## Whole-cell proteome of a Burkholderia cenocepacia K56-2 fliF deletion mutant versus wild type

FliF (BCAL0525) forms the MS ring, the first structure laid down in the inner membrane when a bacterial flagellum is built, and it is also an O-glycoprotein in this species. A fliF deletion in strain K56-2 was compared with the parental strain by label-free DIA proteomics of whole cells. Without the MS ring no flagellum can be assembled, and the cell's flagellar gene hierarchy responds to that block.

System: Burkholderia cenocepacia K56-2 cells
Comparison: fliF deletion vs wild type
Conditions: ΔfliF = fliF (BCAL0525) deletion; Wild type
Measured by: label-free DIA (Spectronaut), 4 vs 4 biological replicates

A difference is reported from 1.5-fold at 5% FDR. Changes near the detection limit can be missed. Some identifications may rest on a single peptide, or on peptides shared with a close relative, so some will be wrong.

Of 3838 proteins tested, 100 were higher and 81 lower in “ΔfliF” than in “Wild type”.

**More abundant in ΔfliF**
B4EDJ8 flagellar transcriptional activator FlhD | 7.5×, 4/4 agree
BCAL0142 Putative flagellar biosynthesis protein | 6.6×, 4/4 agree
BCAM1250 Probable acetyl-CoA hydrolase/transferase | 5.1×, 4/4 agree
BCAL1091 ABC transporter membrane protein | 4.2×, 4/4 agree
B4ECQ1 transporter, major facilitator family protein | 3.8×, 4/4 agree
B4EIQ9 heavy metal translocating P-type ATPase | 3.7×, 4/4 agree
BCAM1713 Putative ionic antiporter | 3.6×, 4/4 agree
mraY Phospho-N-acetylmuramoyl-pentapeptide-transferase | 3.4×, 4/4 agree
B4EP42 integrase core domain protein | 3.3×, 2/2 agree
B4EK82 cold-shock DNA-binding domain protein | 3.3×, 4/4 agree
B4EG93 putrescine-ornithine antiporter | 3.2×, 4/4 agree
B4EIB5 ABC-2 family transporter protein | 3.1×, 4/4 agree
lgt Phosphatidylglycerol--prolipoprotein diacylglyceryl transferase | 3.1×, 4/4 agree
B4EE68 putative flagellar biosynthesis protein FlhG | 3×, 4/4 agree
B4EBV4 MIP family channel protein | 3×, 4/4 agree
B4EJJ1 Uncharacterized protein | 3×, 4/4 agree
B4E973 Na+/H+ antiporter | 2.9×, 4/4 agree
B4EE69 flagellar biosynthesis sigma factor | 2.9×, 4/4 agree
B4E6N5 flagellar motor switch protein FliN | 2.9×, 4/4 agree
B4EA79 cytochrome c oxidase, subunit III | 2.9×, 4/4 agree
B4E8L4 flagellar P-ring protein FlgI | 2.9×, 4/4 agree
flgN Flagella synthesis protein FlgN | 2.8×, 4/4 agree
B4E8T2 branched-chain amino acid ABC transporter, permease protein | 2.7×, 4/4 agree
B4EAP8 cytochrome D ubiquinol oxidase, subunit I | 2.7×, 4/4 agree
B4EAM8 peptidase, M48 family | 2.7×, 4/4 agree
B4E625 Intermembrane phospholipid transport system permease protein MlaE | 2.7×, 4/4 agree
B4ECN3 protein-P-II uridylyltransferase | 2.7×, 4/4 agree
B4EIB4 ABC-2 family transporter protein | 2.6×, 4/4 agree
B4ELH0 class II aldolase/adducin N-terminal domain protein | 2.6×, 4/4 agree
B4EB15 dolichyl-phosphate-mannose-protein mannosyltransferase | 2.6×, 4/4 agree
B4EDA8 lipoprotein releasing system, transmembrane protein, LolC/E family | 2.6×, 4/4 agree
B4EBR8 FtsK/SpoIIIE family protein | 2.5×, 4/4 agree
B4E5L1 NADH dehydrogenase subunit L | 2.5×, 4/4 agree
B4E8Z3 transporter, small conductance mechanosensitive ion channel MscS family protein | 2.5×, 3/3 agree
petB Cytochrome b | 2.5×, 4/4 agree
B4E6N7 flagellar basal body-associated protein FliL | 2.5×, 4/4 agree
B4EE28 export membrane protein SecF | 2.5×, 4/4 agree
B4E6N3 flagellar biosynthetic protein FliP | 2.4×, 4/4 agree
B4EH00 mandelate racemase/muconate lactonizing enzyme, C-terminal domain protein | 2.4×, 4/4 agree
B4E7H1 transporter, major facilitator family protein | 2.4×, 4/4 agree
B4E6U1 amino acid permease | 2.3×, 4/4 agree
B4EBC7 2-polyprenylphenol 6-hydroxylase | 2.3×, 4/4 agree
B4E5E9 disulfide bond corrector protein DsbC | 2.3×, 4/4 agree
B4EJ86 GHKL domain protein | 2.3×, 4/4 agree
B4E8H6 amino acid transporter | 2.2×, 4/4 agree
B4E8U7 multidrug efflux pump AmrB | 2.2×, 4/4 agree
B4E6N4 flagellar biosynthetic protein FliO | 2.2×, 4/4 agree
B4ELG9 dihydrodipicolinate synthetase family protein, partial | 2.2×, 4/4 agree
B4EPY6 efflux ABC transporter, permease protein | 2.1×, 4/4 agree
B4E5Z1 ResB-like protein | 2.1×, 4/4 agree
B4E7Y3 transporter, major facilitator family protein | 2.1×, 4/4 agree
443594665 putative potassium uptake protein | 2.1×, 4/4 agree
B4EDI5 tetratricopeptide repeat protein | 2.1×, 4/4 agree
B4EN01 Ion transporter | 2.1×, 4/4 agree
B4E6N6 flagellar motor switch protein FliM | 2.1×, 4/4 agree
B4EL11 glutathione S-transferase, N-terminal domain protein | 2.1×, 4/4 agree
B4E5E0 preprotein translocase, SecY subunit | 2.1×, 4/4 agree
443594030 stearoyl-CoA 9-desaturase | 2×, 4/4 agree
B4E856 Hypothetical phage protein | 2×, 4/4 agree
B4E8H0 permease, YjgP/YjgQ family | 2×, 4/4 agree
B4EKM4 diguanylate cyclase (GGDEF) domain protein | 2×, 4/4 agree
B4EF46 tetratricopeptide repeat protein | 2×, 4/4 agree
B4E5L3 NADH-ubiquinone/plastoquinone oxidoreductase chain 6 | 2×, 4/4 agree
B4EH01 FAH family protein | 2×, 4/4 agree
B4ELW3 DNA 3'-5' helicase II | 2×, 4/4 agree
B4EE65 flagellar biosynthetic protein FlhB | 1.9×, 4/4 agree
B4EE66 flagellar biosynthesis protein FlhA | 1.9×, 4/4 agree
B4E7W3 GHKL domain protein | 1.9×, 4/4 agree
B4EA05 inner membrane multidrug efflux protein BpeB | 1.9×, 4/4 agree
B4EGS9 molybdopterin oxidoreductase | 1.9×, 4/4 agree
BCAM2828 Putative membrane protein | 1.9×, 4/4 agree
B4E8L0 flagellar hook protein FlgE | 1.9×, 4/4 agree
B4E619 ABC transporter transmembrane region 2 | 1.8×, 4/4 agree
B4E5A6 preprotein translocase, SecE subunit | 1.8×, 4/4 agree
B4ECU7 lysine-arginine-ornithine-binding periplasmic protein | 1.8×, 4/4 agree
B4EMZ2 lysine-arginine-ornithine-binding periplasmic protein | 1.8×, 4/4 agree
B4E8M0 putative pyrimidine permease RutG | 1.8×, 4/4 agree
B4EDI4 DegT/DnrJ/EryC1/StrS aminotransferase family protein | 1.8×, 4/4 agree
B4EAN1 CobD/CbiB protein | 1.8×, 4/4 agree
B4EKV2 heavy metal translocating P-type ATPase | 1.7×, 4/4 agree
B4EK17 glutathione S-transferase, N-terminal domain protein | 1.7×, 4/4 agree
B4E6L9 putative methyltransferase | 1.7×, 4/4 agree
B4EF10 TM helix domain protein | 1.7×, 4/4 agree
B4EQJ4 diguanylate cyclase (GGDEF) domain protein | 1.7×, 4/4 agree
B4EH65 Phosphatase | 1.7×, 4/4 agree
B4E9U7 peroxiredoxin, Ohr family | 1.7×, 4/4 agree
B4E887 Phage DNA transposition protein | 1.6×, 4/4 agree
B4EJC8 gram-negative porin | 1.6×, 4/4 agree
B4EPH5 FAD linked oxidase, C-terminal domain protein | 1.6×, 4/4 agree
B4ELE5 carbon starvation protein CstA | 1.6×, 4/4 agree
443595535 hypothetical protein BURCENK562V_P0073 | 1.6×, 4/4 agree
B4EG29 phage-like baseplate assembly protein | 1.6×, 4/4 agree
443592723 HsdM N-terminal domain protein | 1.6×, 4/4 agree
443598140 inhibitor of apoptosis-promoting Bax1 | 1.6×, 4/4 agree
B4E8K5 flagellar biosynthesis anti-sigma factor FlgM | 1.6×, 4/4 agree
B4E612 class II glutamine amidotransferase | 1.6×, 4/4 agree
flgH Flagellar L-ring protein | 1.5×, 4/4 agree
BCAM1800 Uncharacterized protein | 1.5×, 4/4 agree
B4EH38 histidine phosphatase superfamily (branch 1) | 1.5×, 4/4 agree

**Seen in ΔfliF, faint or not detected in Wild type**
B4E5Z4 ferric reductase-like transmembrane component | 4/4 replicates

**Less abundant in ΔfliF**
443602959 flagellin protein | 140×, 4/4 agree
B4EDK1 flagellar motor protein MotB | 21×, 4/4 agree
B4E8L9 flagellar hook-associated protein 3 | 17×, 3/3 agree
B4EM78 cyclic nucleotide-binding domain protein | 11×, 4/4 agree
B4E8K8 flagellar basal-body rod protein FlgC | 9.5×, 3/3 agree
BCAM1490 PilZ domain-containing protein | 9.2×, 4/4 agree
B4ELC2 serine metalloprotease MprA | 8.2×, 4/4 agree
BCAL1662 Putative methyl-accepting chemotaxis protein | 6.9×, 4/4 agree
B4E8H3 FlhB/HrpN/YscU/SpaS domain protein | 6.8×, 4/4 agree
B4E819 flagellar protein FliT | 6.5×, 4/4 agree
B4EA87 methyl-accepting chemotaxis protein signaling domain protein | 6.5×, 4/4 agree
tsr Methyl-accepting chemotaxis protein | 6.4×, 4/4 agree
443601770 putative lipoprotein | 6.3×, 2/2 agree
BCAM1735 Putative oxidoreductase | 6×, 4/4 agree
B4EKV8 methyl-accepting chemotaxis protein II | 5.9×, 4/4 agree
B4EK35 four helix bundle sensory module for signal transduction | 5.7×, 4/4 agree
B4EAL2 DUF4088 family protein | 5.4×, 4/4 agree
B4EM81 methyl-accepting chemotaxis protein signaling domain protein | 5.2×, 4/4 agree
B4ELG0 CS1 type fimbrial major subunit | 5.2×, 4/4 agree
B4E8V1 gram-negative pili assembly chaperone, N-terminal domain protein | 4.3×, 4/4 agree
B4EE57 methyltransferase CheR, SAM binding domain protein | 4.2×, 4/4 agree
B4E979 Exported protein | 3.9×, 4/4 agree
B4EP72 Uncharacterized protein | 3.9×, 4/4 agree
B4EKV4 Uncharacterized protein | 3.8×, 3/3 agree
cheA Chemotaxis two-component sensor kinase CheA | 3.6×, 4/4 agree
BCAM1424 Methyl-accepting chemotaxis protein | 3.6×, 4/4 agree
B4EJJ3 methyl-accepting chemotaxis protein signaling domain protein | 3.5×, 4/4 agree
BCAM2419 Putative outer membrane protein A | 3.5×, 4/4 agree
B4ELW4 four helix bundle sensory module for signal transduction | 3.4×, 4/4 agree
443595209 CheC-like family protein | 3.3×, 2/2 agree
B4E948 LysR substrate binding domain protein | 3.2×, 4/4 agree
B4EDK0 flagellar motor stator protein MotA | 3.1×, 4/4 agree
aer Putative aerotaxis receptor | 3.1×, 4/4 agree
BCAL2352 Carbonic anhydrase | 3×, 4/4 agree
B4E8L8 flagellar hook-associated protein FlgK | 3×, 4/4 agree
B4EE55 chemotaxis protein CheW | 2.9×, 4/4 agree
B4EE61 chemotaxis protein CheZ | 2.9×, 4/4 agree
B4E823 Flp pilus assembly protein CpaB | 2.8×, 4/4 agree
443595215 response regulator receiver domain protein | 2.8×, 4/4 agree
cheD Probable chemoreceptor glutamine deamidase CheD | 2.8×, 4/4 agree
B4EM00 diguanylate cyclase (GGDEF) domain protein | 2.7×, 3/3 agree
B4E8L2 flagellar basal-body rod protein FlgG | 2.7×, 4/4 agree
B4E8M9 curli production assembly/transport component CsgG | 2.7×, 4/4 agree
B4E815 flagellar motor switch protein FliG | 2.5×, 4/4 agree
B4E818 flagellar protein FliS | 2.5×, 4/4 agree
B4EI91 BON domain protein | 2.4×, 4/4 agree
B4EE60 chemotaxis protein CheY | 2.4×, 4/4 agree
B4EDK2 response regulator receiver domain protein | 2.3×, 4/4 agree
cheB Chemotaxis response regulator protein-glutamate methylesterase | 2.1×, 4/4 agree
B4E9A4 cob(I)yrinic acid a,c-diamide adenosyltransferase | 2.1×, 4/4 agree
B4E830 PF12266 family protein | 2.1×, 4/4 agree
tar Methyl-accepting chemotaxis protein | 2.1×, 4/4 agree
B4EK05 PF07063 family protein | 2.1×, 4/4 agree
B4ELF9 Outer membrane usher | 2×, 4/4 agree
B4E832 sigma-54 interaction domain protein | 2×, 4/4 agree
B4EDI7 flagellar hook-associated protein 2 | 2×, 4/4 agree
B4EPD8 Exported protein | 1.9×, 4/4 agree
B4ECQ8 DEAD/DEAH box helicase | 1.9×, 4/4 agree
B4E5V4 redoxin | 1.9×, 4/4 agree
B4E824 bacterial type II and III secretion system protein | 1.9×, 4/4 agree
B4EFR2 Hypothetical phage protein | 1.9×, 4/4 agree
B4ED67 ubiquinol oxidase, subunit II | 1.8×, 4/4 agree
B4E826 type II/IV secretion system protein | 1.8×, 4/4 agree
B4EGV4 response regulator receiver domain protein | 1.8×, 4/4 agree
B4EGD6 Uncharacterized protein | 1.8×, 4/4 agree
B4E8L7 flagellar regulator YcgR | 1.7×, 4/4 agree
B4EF80 TetR family regulatory protein | 1.7×, 4/4 agree
443591261 ATP-binding cassette protein, ChvD family | 1.7×, 4/4 agree
B4EC16 PF08811 family protein | 1.7×, 4/4 agree
B4EC15 PF07394 family protein | 1.7×, 4/4 agree
B4EFV5 SIS domain protein | 1.6×, 4/4 agree
B4E829 putative lipoprotein | 1.6×, 4/4 agree
ppnP Pyrimidine/purine nucleoside phosphorylase | 1.6×, 4/4 agree
BceJ2315_57450 UPF0145 protein BceJ2315_57450 | 1.6×, 4/4 agree
B4E825 response regulator receiver domain protein | 1.5×, 4/4 agree
B4EGZ3 dehydrogenase, FMN-dependent | 1.5×, 4/4 agree
BCAM0600 DUF2760 domain-containing protein | 1.5×, 4/4 agree
443605175 uroporphyrinogen-III C-methyltransferase | 1.5×, 4/4 agree

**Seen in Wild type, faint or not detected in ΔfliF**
fliF Flagellar M-ring protein | 4/4 replicates
B4EP71 Uncharacterized protein | 4/4 replicates
B4EM14 diguanylate cyclase (GGDEF) domain protein | 4/4 replicates

FliF was not detected in the mutant. Flagellin, hook-associated proteins, MotB and many methyl-accepting chemotaxis receptors fall sharply, while early regulators and assembly proteins such as FlhD, FlhG, FliN, FlgN and the anti-sigma factor FlgM rise. This pattern fits the flagellar assembly checkpoint, which holds back late genes such as flagellin and chemotaxis genes when the basal body cannot form.